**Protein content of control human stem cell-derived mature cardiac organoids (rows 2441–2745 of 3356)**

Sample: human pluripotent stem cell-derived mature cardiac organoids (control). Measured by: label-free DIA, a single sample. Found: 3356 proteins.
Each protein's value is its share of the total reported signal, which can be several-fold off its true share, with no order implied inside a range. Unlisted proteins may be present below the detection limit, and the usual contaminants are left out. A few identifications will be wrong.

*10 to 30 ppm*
symbol	protein id	protein name
AARSD1	Q9BTE6	Alanyl-tRNA editing protein Aarsd1
ABCB7	O75027	Iron-sulfur clusters transporter ABCB7, mitochondrial
ABR	Q12979	Active breakpoint cluster region-related protein
ABRAXAS2	Q15018	BRISC complex subunit Abraxas 2
ACOX3	O15254	Peroxisomal acyl-coenzyme A oxidase 3
ACSS2	Q9NR19	Acetyl-coenzyme A synthetase, cytoplasmic
ACYP1	P07311	Acylphosphatase-1
ADPRS	Q9NX46	ADP-ribosylhydrolase ARH3
ADSS2	P30520	Adenylosuccinate synthetase isozyme 2
AIP	O00170	AH receptor-interacting protein
ANKRD1	Q15327	Ankyrin repeat domain-containing protein 1
ANKZF1	Q9H8Y5	tRNA endonuclease ANKZF1
ANO6	Q4KMQ2	Anoctamin-6
AP3M1	Q9Y2T2	AP-3 complex subunit mu-1
ARAP1	Q96P48	Arf-GAP with Rho-GAP domain, ANK repeat and PH domain-containing protein 1
ARF6	P62330	ADP-ribosylation factor 6
ARSA	P15289	Arylsulfatase A
ASNS	P08243	Asparagine synthetase [glutamine-hydrolyzing]
ATAD2	Q6PL18	ATPase family AAA domain-containing protein 2
B4GALNT3	Q6L9W6	Beta-1,4-N-acetylgalactosaminyltransferase 3
BOP1	Q14137	Ribosome biogenesis protein BOP1
C11orf54	Q9H0W9	Ester hydrolase C11orf54
CARS1	P49589	Cysteine--tRNA ligase, cytoplasmic
CCDC51	Q96ER9	Mitochondrial potassium channel
CCDC9B	Q6ZUT6	Coiled-coil domain-containing protein 9B
CCS	O14618	Copper chaperone for superoxide dismutase
CDC73	Q6P1J9	Parafibromin
CDK11B	P21127	Cyclin-dependent kinase 11B
CETN2	P41208	Centrin-2
CHAMP1	Q96JM3	Chromosome alignment-maintaining phosphoprotein 1
CHERP	Q8IWX8	Calcium homeostasis endoplasmic reticulum protein
CHLSN	Q9BRJ6	Protein cholesin
CHORDC1	Q9UHD1	Cysteine and histidine-rich domain-containing protein 1
CLPB	Q9H078	Mitochondrial disaggregase
CLUH	O75153	Clustered mitochondria protein homolog
CNOT9	Q92600	CCR4-NOT transcription complex subunit 9
COASY	Q13057	Bifunctional coenzyme A synthase
COL12A1	Q99715	Collagen alpha-1(XII) chain
COL6A1	P12109	Collagen alpha-1(VI) chain
COL6A3	P12111	Collagen alpha-3(VI) chain
COMMD3	Q9UBI1	COMM domain-containing protein 3
COQ10B	Q9H8M1	Coenzyme Q-binding protein COQ10 homolog B, mitochondrial
COQ7	Q99807	NADPH-dependent 3-demethoxyubiquinone 3-hydroxylase, mitochondrial
COQ8B	Q96D53	Atypical kinase COQ8B, mitochondrial
CPSF2	Q9P2I0	Cleavage and polyadenylation specificity factor subunit 2
CPXM1	Q96SM3	Probable carboxypeptidase X1
CRABP2	P29373	Cellular retinoic acid-binding protein 2
CSPG4	Q6UVK1	Chondroitin sulfate proteoglycan 4
CTPS2	Q9NRF8	CTP synthase 2
CUL4A	Q13619	Cullin-4A
CUX1	P39880	Homeobox protein cut-like 1
CXADR	P78310	Coxsackievirus and adenovirus receptor
CYP2J2	P51589	Cytochrome P450 2J2
DAAM1	Q9Y4D1	Disheveled-associated activator of morphogenesis 1
DCAKD	Q8WVC6	Dephospho-CoA kinase domain-containing protein
DDX54	Q8TDD1	ATP-dependent RNA helicase DDX54
DERA	Q9Y315	Deoxyribose-phosphate aldolase
DHRS7	Q9Y394	Dehydrogenase/reductase SDR family member 7
DIDO1	Q9BTC0	Death-inducer obliterator 1
DNAJC7	Q99615	DnaJ homolog subfamily C member 7
DNAJC8	O75937	DnaJ homolog subfamily C member 8
DNAJC9	Q8WXX5	DnaJ homolog subfamily C member 9
DRG1	Q9Y295	Developmentally-regulated GTP-binding protein 1
ECHDC3	Q96DC8	Enoyl-CoA hydratase domain-containing protein 3, mitochondrial
EEFSEC	P57772	Selenocysteine-specific elongation factor
EHD3	Q9NZN3	EH domain-containing protein 3
EIF2B2	P49770	Translation initiation factor eIF2B subunit beta
EMC2	Q15006	ER membrane protein complex subunit 2
EMC6	Q9BV81	ER membrane protein complex subunit 6
EMILIN1	Q9Y6C2	EMILIN-1
ENY2	Q9NPA8	Transcription and mRNA export factor ENY2
EPB41L2	O43491	Band 4.1-like protein 2
EPHA4	P54764	Ephrin type-A receptor 4
ERAP1	Q9NZ08	Endoplasmic reticulum aminopeptidase 1
ERC1	Q8IUD2	ELKS/Rab6-interacting/CAST family member 1
ESYT2	A0FGR8	Extended synaptotagmin-2
EXOC7	Q9UPT5	Exocyst complex component 7
FARS2	O95363	Phenylalanine--tRNA ligase, mitochondrial
FASTKD2	Q9NYY8	FAST kinase domain-containing protein 2, mitochondrial
FASTKD5	Q7L8L6	FAST kinase domain-containing protein 5, mitochondrial
FBLN1	P23142	Fibulin-1
FBLN2	P98095	Fibulin-2
FKBP11	Q9NYL4	Peptidyl-prolyl cis-trans isomerase FKBP11
FKBP5	Q13451	Peptidyl-prolyl cis-trans isomerase FKBP5
FLT1	P17948	Vascular endothelial growth factor receptor 1
FSTL1	Q12841	Follistatin-related protein 1
G6PD	P11413	Glucose-6-phosphate 1-dehydrogenase
GAB1	Q13480	GRB2-associated-binding protein 1
GALK1	P51570	Galactokinase
GALNS	P34059	N-acetylgalactosamine-6-sulfatase
GALNT2	Q10471	Polypeptide N-acetylgalactosaminyltransferase 2
GATA6	Q92908	Transcription factor GATA-6
GATB	O75879	Glutamyl-tRNA(Gln) amidotransferase subunit B, mitochondrial
GBA1	P04062	Lysosomal acid glucosylceramidase
GBF1	Q92538	Golgi-specific brefeldin A-resistance guanine nucleotide exchange factor 1
GIGYF2	Q6Y7W6	GRB10-interacting GYF protein 2
GMPPA	Q96IJ6	Mannose-1-phosphate guanylyltransferase regulatory subunit alpha
GNL3	Q9BVP2	Guanine nucleotide-binding protein-like 3
GPD1L	Q8N335	Glycerol-3-phosphate dehydrogenase 1-like protein
GPNMB	Q14956	Transmembrane glycoprotein NMB
GSTT1	P30711	Glutathione S-transferase theta-1
H6PD	O95479	GDH/6PGL endoplasmic bifunctional protein
HCN4	Q9Y3Q4	Potassium/sodium hyperpolarization-activated cyclic nucleotide-gated channel 4
HEBP1	Q9NRV9	Heme-binding protein 1
HEBP2	Q9Y5Z4	Heme-binding protein 2
HLA-C	P10321	HLA class I histocompatibility antigen, C alpha chain
HRAS	P01112	GTPase HRas
HSPA13	P48723	Heat shock 70 kDa protein 13
HSPA14	Q0VDF9	Heat shock 70 kDa protein 14
IDI1	Q13907	Isopentenyl-diphosphate Delta-isomerase 1
IGF1R	P08069	Insulin-like growth factor 1 receptor
IGFBP7	Q16270	Insulin-like growth factor-binding protein 7
IK	Q13123	Protein Red
INF2	Q27J81	Inverted formin-2
INPP4B	O15327	Inositol polyphosphate 4-phosphatase type II
IPO4	Q8TEX9	Importin-4
IPO9	Q96P70	Importin-9
IRF2BP1	Q8IU81	Interferon regulatory factor 2-binding protein 1
ISG15	P05161	Ubiquitin-like protein ISG15
ITGB5	P18084	Integrin beta-5
ITPA	Q9BY32	Inosine triphosphate pyrophosphatase
IWS1	Q96ST2	Protein IWS1 homolog
KDSR	Q06136	3-ketodihydrosphingosine reductase
KIF13A	Q9H1H9	Kinesin-like protein KIF13A
KIF2A	O00139	Kinesin-like protein KIF2A
KLC4	Q9NSK0	Kinesin light chain 4
KRT7	P08729	Keratin, type II cytoskeletal 7
KYAT3	Q6YP21	Kynurenine--oxoglutarate transaminase 3
LAMTOR5	O43504	Ragulator complex protein LAMTOR5
LDAH	Q9H6V9	Lipid droplet-associated hydrolase
LGALS7	P47929	Galectin-7
LIG3	P49916	DNA ligase 3
LIN7C	Q9NUP9	Protein lin-7 homolog C
LMCD1	Q9NZU5	LIM and cysteine-rich domains protein 1
LPCAT4	Q643R3	Lysophospholipid acyltransferase LPCAT4
LRRC57	Q8N9N7	Leucine-rich repeat-containing protein 57
LYPLA2	O95372	Acyl-protein thioesterase 2
MAK16	Q9BXY0	Protein MAK16 homolog
MAP1S	Q66K74	Microtubule-associated protein 1S
MBD1	Q9UIS9	Methyl-CpG-binding domain protein 1
MBOAT7	Q96N66	Membrane-bound acylglycerophosphatidylinositol O-acyltransferase MBOAT7
MCAT	Q8IVS2	Malonyl-CoA-acyl carrier protein transacylase, mitochondrial
MEST	Q5EB52	Mesoderm-specific transcript homolog protein
MFF	Q9GZY8	Mitochondrial fission factor
MICAL1	Q8TDZ2	[F-actin]-monooxygenase MICAL1
MMP23B	O75900	Matrix metalloproteinase-23
MMS19	Q96T76	MMS19 nucleotide excision repair protein homolog
MRPL20	Q9BYC9	Large ribosomal subunit protein bL20m
MRTO4	Q9UKD2	mRNA turnover protein 4 homolog
MSH2	P43246	DNA mismatch repair protein Msh2
MTOR	P42345	Serine/threonine-protein kinase mTOR
MTR	Q99707	Methionine synthase
MTTP	P55157	Microsomal triglyceride transfer protein large subunit
MYDGF	Q969H8	Myeloid-derived growth factor
MYPN	Q86TC9	Myopalladin
NAGA	P17050	Alpha-N-acetylgalactosaminidase
NCALD	P61601	Neurocalcin-delta
NCBP3	Q53F19	Nuclear cap-binding protein subunit 3
NDUFAF5	Q5TEU4	Arginine-hydroxylase NDUFAF5, mitochondrial
NECTIN2	Q92692	Nectin-2
NEU1	Q99519	Sialidase-1
NPLOC4	Q8TAT6	Nuclear protein localization protein 4 homolog
NRDC	O43847	Nardilysin
NT5C2	P49902	Cytosolic purine 5'-nucleotidase
NTN1	O95631	Netrin-1
NUBP2	Q9Y5Y2	Cytosolic Fe-S cluster assembly factor NUBP2
NUDCD2	Q8WVJ2	NudC domain-containing protein 2
NUP160	Q12769	Nuclear pore complex protein Nup160
NUP35	Q8NFH5	Nucleoporin NUP35
NUP98	P52948	Nuclear pore complex protein Nup98-Nup96
OSBP	P22059	Oxysterol-binding protein 1
P4HA2	O15460	Prolyl 4-hydroxylase subunit alpha-2
PACSIN2	Q9UNF0	Protein kinase C and casein kinase substrate in neurons protein 2
PAF1	Q8N7H5	RNA polymerase II-associated factor 1 homolog
PAK2	Q13177	Serine/threonine-protein kinase PAK 2
PAWR	Q96IZ0	PRKC apoptosis WT1 regulator protein
PBDC1	Q9BVG4	Protein PBDC1
PCBD2	Q9H0N5	Pterin-4-alpha-carbinolamine dehydratase 2
PCM1	Q15154	Pericentriolar material 1 protein
PCYT2	Q99447	Ethanolamine-phosphate cytidylyltransferase
PDCD11	Q14690	Protein RRP5 homolog
PDF	Q9HBH1	Peptide deformylase, mitochondrial
PDLIM7	Q9NR12	PDZ and LIM domain protein 7
PDP1	Q9P0J1	[Pyruvate dehydrogenase [acetyl-transferring]]-phosphatase 1, mitochondrial
PDZD11	Q5EBL8	PDZ domain-containing protein 11
PEX14	O75381	Peroxisomal membrane protein PEX14
PGP	A6NDG6	Glycerol-3-phosphate phosphatase
PIP4K2B	P78356	Phosphatidylinositol 5-phosphate 4-kinase type-2 beta
PLBD2	Q8NHP8	Putative phospholipase B-like 2
PLCXD3	Q63HM9	PI-PLC X domain-containing protein 3
PML	P29590	Protein PML
PMVK	Q15126	Phosphomevalonate kinase
PNP	P00491	Purine nucleoside phosphorylase
POFUT1	Q9H488	GDP-fucose protein O-fucosyltransferase 1
POLG	P54098	DNA polymerase subunit gamma-1
POLR2A	P24928	DNA-directed RNA polymerase II subunit RPB1
POP1	Q99575	Ribonucleases P/MRP protein subunit POP1
PPCS	Q9HAB8	Phosphopantothenate--cysteine ligase
PPFIBP1	Q86W92	Liprin-beta-1
PPIL1	Q9Y3C6	Peptidyl-prolyl cis-trans isomerase-like 1
PPOX	P50336	Protoporphyrinogen oxidase
PPP1R7	Q15435	Protein phosphatase 1 regulatory subunit 7
PPP6C	O00743	Serine/threonine-protein phosphatase 6 catalytic subunit
PPT1	P50897	Palmitoyl-protein thioesterase 1
PPTC7	Q8NI37	Protein phosphatase PTC7 homolog
PRKAG1	P54619	5'-AMP-activated protein kinase subunit gamma-1
PRP4K	Q13523	Serine/threonine-protein kinase PRP4 homolog
PRPF31	Q8WWY3	U4/U6 small nuclear ribonucleoprotein Prp31
PRPF38A	Q8NAV1	Pre-mRNA-splicing factor 38A
PTDSS2	Q9BVG9	Phosphatidylserine synthase 2
PTPN9	P43378	Tyrosine-protein phosphatase non-receptor type 9
RAB24	Q969Q5	Ras-related protein Rab-24
RAB34	Q9BZG1	Ras-related protein Rab-34
RBM10	P98175	RNA-binding protein 10
RBM12B	Q8IXT5	RNA-binding protein 12B
RBM15	Q96T37	RNA-binding protein 15
RCSD1	Q6JBY9	CapZ-interacting protein
RFC3	P40938	Replication factor C subunit 3
RFC4	P35249	Replication factor C subunit 4
RIC8A	Q9NPQ8	Chaperone Ric-8A
RIOX1	Q9H6W3	Ribosomal oxygenase 1
RPF2	Q9H7B2	Ribosome production factor 2 homolog
RPS6KA3	P51812	Ribosomal protein S6 kinase alpha-3
RRAGA	Q7L523	Ras-related GTP-binding protein A
RRS1	Q15050	Ribosome biogenesis regulatory protein homolog
RUFY1	Q96T51	RUN and FYVE domain-containing protein 1
S100A14	Q9HCY8	Protein S100-A14
S1PR1	P21453	Sphingosine 1-phosphate receptor 1
SAR1B	Q9Y6B6	Small COPII coat GTPase SAR1B
SCUBE3	Q8IX30	Signal peptide, CUB and EGF-like domain-containing protein 3
SEL1L	Q9UBV2	Protein sel-1 homolog 1
SEMA3A	Q14563	Semaphorin-3A
SEPHS1	P49903	Selenide, water dikinase 1
SEPTIN8	Q92599	Septin-8
SERPINB9	P50453	Serpin B9
SERPINE2	P07093	Glia-derived nexin
SETD3	Q86TU7	Actin-histidine N-methyltransferase
SGCG	Q13326	Gamma-sarcoglycan
SGSH	P51688	N-sulphoglucosamine sulphohydrolase
SKIC8	Q9GZS3	Superkiller complex protein 8
SLC38A10	Q9HBR0	Solute carrier family 38 member 10
SLIT2	O94813	Slit homolog 2 protein
SMARCC1	Q92922	SWI/SNF complex subunit SMARCC1
SMS	P52788	Spermine synthase
SNX27	Q96L92	Sorting nexin-27
SNX9	Q9Y5X1	Sorting nexin-9
SORD	Q00796	Sorbitol dehydrogenase
SORT1	Q99523	Sortilin
SPEG	Q15772	Striated muscle preferentially expressed protein kinase
SREK1	Q8WXA9	Splicing regulatory glutamine/lysine-rich protein 1
SRM	P19623	Spermidine synthase
SRP19	P09132	Signal recognition particle 19 kDa protein
SRR	Q9GZT4	Serine racemase
SRSF9	Q13242	Serine/arginine-rich splicing factor 9
STAB2	Q8WWQ8	Stabilin-2
STX5	Q13190	Syntaxin-5
SUN2	Q9UH99	SUN domain-containing protein 2
SUPV3L1	Q8IYB8	ATP-dependent RNA helicase SUPV3L1, mitochondrial
SURF1	Q15526	Surfeit locus protein 1
SYMPK	Q92797	Symplekin
TBC1D17	Q9HA65	TBC1 domain family member 17
TBCB	Q99426	Tubulin-folding cofactor B
TBCD	Q9BTW9	Tubulin-specific chaperone D
TEX10	Q9NXF1	Testis-expressed protein 10
TFCP2	Q12800	Alpha-globin transcription factor CP2
TGFBI	Q15582	Transforming growth factor-beta-induced protein ig-h3
THOC2	Q8NI27	THO complex subunit 2
TIGAR	Q9NQ88	Fructose-2,6-bisphosphatase TIGAR
TIMM10B	Q9Y5J6	Mitochondrial import inner membrane translocase subunit Tim10 B
TIMMDC1	Q9NPL8	Complex I assembly factor TIMMDC1, mitochondrial
TMEM41B	Q5BJD5	Transmembrane protein 41B
TOM1	O60784	Target of Myb1 membrane trafficking protein
TOMM34	Q15785	Mitochondrial import receptor subunit TOM34
TP53I3	Q53FA7	Quinone oxidoreductase PIG3
TRIM24	O15164	Transcription intermediary factor 1-alpha
TRIP12	Q14669	E3 ubiquitin-protein ligase TRIP12
TSPAN15	O95858	Tetraspanin-15
TSPO	P30536	Translocator protein
TSTD1	Q8NFU3	Thiosulfate:glutathione sulfurtransferase
TTC19	Q6DKK2	Tetratricopeptide repeat protein 19, mitochondrial
TWF1	Q12792	Twinfilin-1
TWF2	Q6IBS0	Twinfilin-2
UBE2V2	Q15819	Ubiquitin-conjugating enzyme E2 variant 2
UBQLN2	Q9UHD9	Ubiquilin-2
UBR3	Q6ZT12	E3 ubiquitin-protein ligase UBR3
UCHL5	Q9Y5K5	Ubiquitin carboxyl-terminal hydrolase isozyme L5
UFSP2	Q9NUQ7	Ufm1-specific protease 2
UQCC2	Q9BRT2	Ubiquinol-cytochrome c reductase complex assembly factor 2
USP39	Q53GS9	Ubiquitin carboxyl-terminal hydrolase 39
VAC14	Q08AM6	Protein VAC14 homolog
VIL1	P09327	Villin-1
VMA21	Q3ZAQ7	Vacuolar ATPase assembly integral membrane protein VMA21
VPS13C	Q709C8	Intermembrane lipid transfer protein VPS13C
VPS16	Q9H269	Vacuolar protein sorting-associated protein 16 homolog
VPS18	Q9P253	Vacuolar protein sorting-associated protein 18 homolog
VPS45	Q9NRW7	Vacuolar protein sorting-associated protein 45
VWA5A	O00534	von Willebrand factor A domain-containing protein 5A
WASF2	Q9Y6W5	Actin-binding protein WASF2
WDR82	Q6UXN9	WD repeat-containing protein 82
XPOT	O43592	Exportin-T
XRCC1	P18887	DNA repair protein XRCC1
YIPF5	Q969M3	Protein YIPF5
ZC3H14	Q6PJT7	Zinc finger CCCH domain-containing protein 14
ZC3HAV1	Q7Z2W4	Zinc finger CCCH-type antiviral protein 1
ZMPSTE24	O75844	CAAX prenyl protease 1 homolog